# D-Urobilin

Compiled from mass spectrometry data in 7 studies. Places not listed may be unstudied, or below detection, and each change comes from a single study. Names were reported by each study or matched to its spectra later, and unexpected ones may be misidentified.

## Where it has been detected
• feces (Homo sapiens); 2 studies
• colon contents (Mus musculus); 2 studies
• cecal contents (Mus musculus); 2 studies
• cecum (Mus musculus); 1 study
• feces (microbial community with Homo sapiens); 1 study

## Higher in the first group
• amoxicillin vs vehicle, in luminal contents of the cecum of C57BL/6 mice: 6.1x (n=6)
• amoxicillin vs vehicle, in luminal contents of the distal small intestine of C57BL/6 mice: 10x (n=6)
• amoxicillin vs vehicle, in luminal contents of the mid small intestine of C57BL/6 mice: 5.3x (n=6)